VacJ family lipoprotein (PA3239) in Pseudomonas aeruginosa

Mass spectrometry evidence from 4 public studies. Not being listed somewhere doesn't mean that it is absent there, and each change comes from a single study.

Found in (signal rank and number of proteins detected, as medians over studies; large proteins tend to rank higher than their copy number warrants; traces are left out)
* cultured cells; #1600 of 3100 (4 studies, 1300 to 2300)
* cultured cells (Pseudomonas aeruginosa with Pseudomonas phage phiKZ); #1900 of 3300 (1 study)

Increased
* carbenicillin (4 h) vs untreated 4 h control, in Pseudomonas aeruginosa clinical isolate LESB58 grown in cation-adjusted Mueller-Hinton broth: 1.9× (n=4)

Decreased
* oxaborole-resistant mutant 10 vs wild type, in Pseudomonas aeruginosa cultured in LB medium to early stationary phase: 1.6× (n=4)